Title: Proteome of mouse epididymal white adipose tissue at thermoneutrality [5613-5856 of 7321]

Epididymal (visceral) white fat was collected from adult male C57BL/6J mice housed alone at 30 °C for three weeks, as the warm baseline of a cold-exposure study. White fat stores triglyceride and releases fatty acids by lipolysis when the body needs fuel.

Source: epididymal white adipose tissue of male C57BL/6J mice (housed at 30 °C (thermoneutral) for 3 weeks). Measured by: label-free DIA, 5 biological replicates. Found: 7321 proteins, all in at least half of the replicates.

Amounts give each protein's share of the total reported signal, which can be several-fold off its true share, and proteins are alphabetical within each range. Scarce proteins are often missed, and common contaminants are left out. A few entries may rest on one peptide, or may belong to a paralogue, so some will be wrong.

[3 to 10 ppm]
gene,name
Aagab,Alpha- and gamma-adaptin-binding protein p34
Abca2,ATP-binding cassette sub-family A member 2
Adarb1,Double-stranded RNA-specific editase 1
Adnp,Activity-dependent neuroprotector homeobox protein
Adprm,Manganese-dependent ADP-ribose/CDP-alcohol diphosphatase
Agxt,Alanine--glyoxylate aminotransferase
Akap7,A-kinase anchor protein 7 isoform gamma
Akap9,A-kinase anchor protein 9
Amotl2,Angiomotin-like protein 2
Arhgap26,Rho GTPase-activating protein 26
Arhgef10,Rho guanine nucleotide exchange factor 10
Arrdc1,Arrestin domain-containing protein 1
Atf7,Cyclic AMP-dependent transcription factor ATF-7
Atp6ap2,Renin receptor
Atrx,Transcriptional regulator ATRX
Aven,Cell death regulator Aven
B4gat1,"Beta-1,4-glucuronyltransferase 1"
Bcl2l11,Bcl-2-like protein 11
Bcl7b,B-cell CLL/lymphoma 7 protein family member B
Bltp3b,Bridge-like lipid transfer protein family member 3B
Bop1,Ribosome biogenesis protein BOP1
Brd2,Bromodomain-containing protein 2
Brix1,Ribosome biogenesis protein BRX1 homolog
Btnl10,Butyrophilin-like protein 10
C2cd2l,Phospholipid transfer protein C2CD2L
Cadm1,Cell adhesion molecule 1
Capn5,Calpain-5
Carnmt1,Carnosine N-methyltransferase
Castor1,Cytosolic arginine sensor for mTORC1 subunit 1
Ccdc102a,Coiled-coil domain-containing protein 102A
Ccdc12,Coiled-coil domain-containing protein 12
Ccnd2,G1/S-specific cyclin-D2
Cdc42ep2,Cdc42 effector protein 2
Cep43,Centrosomal protein 43
Ces3b,Carboxylesterase 3B
Champ1,Chromosome alignment-maintaining phosphoprotein 1
Chchd1,Small ribosomal subunit protein mS37
Chst10,Carbohydrate sulfotransferase 10
Cic,Protein capicua homolog
Clasp1/Clasp2,CLIP-associating protein 1
Clcn5,H(+)/Cl(-) exchange transporter 5
Cldnd1,Claudin domain-containing protein 1
Clec11a,C-type lectin domain family 11 member A
Clp1,Polyribonucleotide 5'-hydroxyl-kinase Clp1
Clstn1,Calsyntenin-1
Cnot11,CCR4-NOT transcription complex subunit 11
Cnot8,CCR4-NOT transcription complex subunit 8
Crnkl1,Crooked neck-like protein 1
Ctla2a,Protein CTLA-2-alpha
Ctr9,RNA polymerase-associated protein CTR9 homolog
Cuedc2,CUE domain-containing protein 2
Cyp2s1,Cytochrome P450 2S1
Cyp4f3/Cyp4f14,Cytochrome P450 4F3
D2hgdh,"D-2-hydroxyglutarate dehydrogenase, mitochondrial"
D8Ertd738e,Leydig cell tumor 10 kDa protein homolog
Dapk1,Death-associated protein kinase 1
Dcun1d5,DCN1-like protein 5
Dhcr24,Delta(24)-sterol reductase
Dlc1,Rho GTPase-activating protein 7
Dmxl1,DmX-like protein 1
Dmxl2,DmX-like protein 2
Dnaaf9,Dynein axonemal assembly factor 9
Dnajb14,DnaJ homolog subfamily B member 14
Dnajc28,DnaJ homolog subfamily C member 28
Dnph1,5-hydroxymethyl-dUMP N-hydrolase
Eif4ebp2,Eukaryotic translation initiation factor 4E-binding protein 2
Elmo3,Engulfment and cell motility protein 3
Eogt,EGF domain-specific O-linked N-acetylglucosamine transferase
Ephb2,Ephrin type-B receptor 2
Epn3,Epsin-3
Fads2,Acyl-CoA 6-desaturase
Fbp2,"Fructose-1,6-bisphosphatase isozyme 2"
Fbxl8,F-box/LRR-repeat protein 8
Fdft1,Squalene synthase
Fem1aa,Protein fem-1 homolog A-A
Fen1,Flap endonuclease 1
Fhip2b/Fhip2a,FHF complex subunit HOOK-interacting protein 2B
Fli1,Friend leukemia integration 1 transcription factor
Flrt2,Leucine-rich repeat transmembrane protein FLRT2
Foxk1,Forkhead box protein K1
Foxred1,FAD-dependent oxidoreductase domain-containing protein 1
Fv4,Retrovirus-related Env polyprotein from Fv-4 locus
Gas8,Dynein regulatory complex subunit 4
Gatm,"Glycine amidinotransferase, mitochondrial"
Gcc2,GRIP and coiled-coil domain-containing protein 2
Gigyf1,GRB10-interacting GYF protein 1
Gimap8,GTPase IMAP family member 8
Glyctk,Glycerate kinase
Gnl2,Nucleolar GTP-binding protein 2
Gon7,EKC/KEOPS complex subunit GON7
Gtf2ird1,General transcription factor II-I repeat domain-containing protein 1
Gxylt1,Glucoside xylosyltransferase 1
Ifrd1,Interferon-related developmental regulator 1
Ift43,Intraflagellar transport protein 43 homolog
Igfbp3,Insulin-like growth factor-binding protein 3
Ints1,Integrator complex subunit 1
Ints4,Integrator complex subunit 4
Ints5,Integrator complex subunit 5
Ipo13,Importin-13
Itfg2,KICSTOR complex protein ITFG2
Jag1,Protein jagged-1
Kcns2,Delayed-rectifier potassium channel regulatory subunit KCNS2
Kctd5,BTB/POZ domain-containing protein KCTD5
Kdr,Vascular endothelial growth factor receptor 2
Keap1,Kelch-like ECH-associated protein 1
Kif16b/Kif1c/Kif13a,Kinesin-like protein KIF16B
Limd2/Lima1,LIM domain-containing protein 2
Lin54,Protein lin-54 homolog
Lipt1,"Lipoyl amidotransferase LIPT1, mitochondrial"
Lox,Protein-lysine 6-oxidase
Lpcat1,Lysophosphatidylcholine acyltransferase 1
Lrrc20,Leucine-rich repeat-containing protein 20
Lyrm2,LYR motif-containing protein 2
Malt1,Mucosa-associated lymphoid tissue lymphoma translocation protein 1 homolog
Man1a2,"Mannosyl-oligosaccharide 1,2-alpha-mannosidase IB"
Mettl3,N(6)-adenosine-methyltransferase catalytic subunit METTL3
Mib1,E3 ubiquitin-protein ligase MIB1
Mknk1,MAP kinase-interacting serine/threonine-protein kinase 1
Mmrn1,Multimerin-1
Mon1a,Vacuolar fusion protein MON1 homolog A
Mrpl17,Large ribosomal subunit protein bL17m
Mrpl43,Large ribosomal subunit protein mL43
Mrps31,Small ribosomal subunit protein mS31
Msh2,DNA mismatch repair protein Msh2
Mst1r,Macrophage-stimulating protein receptor
Mtrfr,Mitochondrial translation release factor in rescue
Mybpc2,"Myosin-binding protein C, fast-type"
Myl6b,Myosin light chain 6B
Myzap,Myocardial zonula adherens protein
Naa80,N-alpha-acetyltransferase 80
Nat10,RNA cytidine acetyltransferase
Nat8l,N-acetylaspartate synthetase
Nckap1l,Nck-associated protein 1-like
Nckipsd,NCK-interacting protein with SH3 domain
Ndufaf4,NADH dehydrogenase [ubiquinone] 1 alpha subcomplex assembly factor 4
Nectin1,Nectin-1
Nfatc1,"Nuclear factor of activated T-cells, cytoplasmic 1"
Nlrp14,"NACHT, LRR and PYD domains-containing protein 14"
Nol11,Nucleolar protein 11
Nop16,Nucleolar protein 16
Nrp2,Neuropilin-2
Nup210,Nuclear pore membrane glycoprotein 210
Oxtr,Oxytocin receptor
P01630,Ig kappa chain V-II region 7S34.1
P18525,Ig heavy chain V region 5-84
Papola,Poly(A) polymerase alpha
Pars2,"Probable proline--tRNA ligase, mitochondrial"
Patj/Mpdz,InaD-like protein
Pde8a,"High affinity cAMP-specific and IBMX-insensitive 3',5'-cyclic phosphodiesterase 8A"
Pex10,Peroxisome biogenesis factor 10
Pex11g,Peroxisomal membrane protein 11C
Pex12,Peroxisome assembly protein 12
Pfkfb2,"6-phosphofructo-2-kinase/fructose-2,6-bisphosphatase 2"
Pgap1,GPI inositol-deacylase
Pik3ca,"Phosphatidylinositol 4,5-bisphosphate 3-kinase catalytic subunit alpha isoform"
Pip4k2b,Phosphatidylinositol 5-phosphate 4-kinase type-2 beta
Pitpnc1,Cytoplasmic phosphatidylinositol transfer protein 1
Pld2,Phospholipase D2
Polg2,DNA polymerase subunit gamma-2
Pomp,Proteasome maturation protein
Ppm1h,Protein phosphatase 1H
Ppp6r2,Serine/threonine-protein phosphatase 6 regulatory subunit 2
Ppwd1,Peptidylprolyl isomerase domain and WD repeat-containing protein 1
Prkaa2,5'-AMP-activated protein kinase catalytic subunit alpha-2
Prkce,Protein kinase C epsilon type
Prkd1/Prkd2,Serine/threonine-protein kinase D1
Prune2,Protein prune homolog 2
Psmg3,Proteasome assembly chaperone 3
Pstpip1,Proline-serine-threonine phosphatase-interacting protein 1
Q3TQI7,Splicing factor C9orf78 homolog
Q9D7E4,UPF0449 protein C19orf25 homolog
Qsox2,Sulfhydryl oxidase 2
Qtrt1,Queuine tRNA-ribosyltransferase catalytic subunit 1
Rasgrf2,Ras-specific guanine nucleotide-releasing factor 2
Rbmx,"RNA-binding motif protein, X chromosome"
Rbpj,Recombining binding protein suppressor of hairless
Rbsn,Rabenosyn-5
Rfx1,MHC class II regulatory factor RFX1
Ripk3,Receptor-interacting serine/threonine-protein kinase 3
Rnaseh2a,Ribonuclease H2 subunit A
Rpl37,Large ribosomal subunit protein eL37
Rpp30,Ribonuclease P protein subunit p30
Rps6ka5,Ribosomal protein S6 kinase alpha-5
Rrm2b,Ribonucleoside-diphosphate reductase subunit M2 B
Rtf1,RNA polymerase-associated protein RTF1 homolog
S100b,Protein S100-B
S1pr1,Sphingosine 1-phosphate receptor 1
Sema4a,Semaphorin-4A
Serinc1,Serine incorporator 1
Serpine2,Glia-derived nexin
Sike1,Suppressor of IKBKE 1
Sipa1l1,Signal-induced proliferation-associated 1-like protein 1
Slc14a1,Urea transporter 1
Slc25a16,Solute carrier family 25 member 16
Slc26a3,Chloride anion exchanger
Slc29a3,Equilibrative nucleoside transporter 3
Slc35a1,CMP-sialic acid transporter
Slc39a10,Zinc transporter ZIP10
Slc49a4,Solute carrier family 49 member 4
Slc4a7,Sodium bicarbonate cotransporter 3
Sorcs2,VPS10 domain-containing receptor SorCS2
Stard7,"StAR-related lipid transfer protein 7, mitochondrial"
Syn2,Synapsin-2
Tamm41,"Phosphatidate cytidylyltransferase, mitochondrial"
Tbc1d10b,TBC1 domain family member 10B
Tbc1d20,TBC1 domain family member 20
Tbc1d24,TBC1 domain family member 24
Tbck,TBC domain-containing protein kinase-like protein
Tfeb,Transcription factor EB
Tfpi,Tissue factor pathway inhibitor
Thnsl1,Threonine synthase-like 1
Thyn1,Thymocyte nuclear protein 1
Timm17a,Mitochondrial import inner membrane translocase subunit Tim17-A
Tmc4,Voltage-gated chloride channel TMC4
Tmem214,Transmembrane protein 214
Tnip1,TNFAIP3-interacting protein 1
Trex1,Three-prime repair exonuclease 1
Trip4,Activating signal cointegrator 1
Trmu,Mitochondrial tRNA-specific 2-thiouridylase 1
Tsga10,Testis-specific gene 10 protein
Tspan13,Tetraspanin-13
Ttbk2,Tau-tubulin kinase 2
Tvp23b,Golgi apparatus membrane protein TVP23 homolog B
Twsg1,Twisted gastrulation protein homolog 1
Txndc16,Thioredoxin domain-containing protein 16
Tyw5,tRNA wybutosine-synthesizing protein 5
Ubap2,Ubiquitin-associated protein 2
Ugt1a1,UDP-glucuronosyltransferase 1A1
Ugt3a2,UDP-glucuronosyltransferase 3A2
Uqcc6,Ubiquinol-cytochrome c reductase complex assembly factor 6
Usf1,Upstream stimulatory factor 1
Vrk2,Serine/threonine-protein kinase VRK2
Wdfy4,WD repeat- and FYVE domain-containing protein 4
Wdr12,Ribosome biogenesis protein WDR12
Wdr41,WD repeat-containing protein 41
Wdr73,Integrator complex assembly factor WDR73
Wdr89,WD repeat-containing protein 89
Wtap,Pre-mRNA-splicing regulator WTAP
Xab2,Pre-mRNA-splicing factor SYF1
Yif1a,Protein YIF1A
Ypel5,Protein yippee-like 5
Yrdc,Threonylcarbamoyl-AMP synthase
Yy1,Transcriptional repressor protein YY1
Zfyve1,Zinc finger FYVE domain-containing protein 1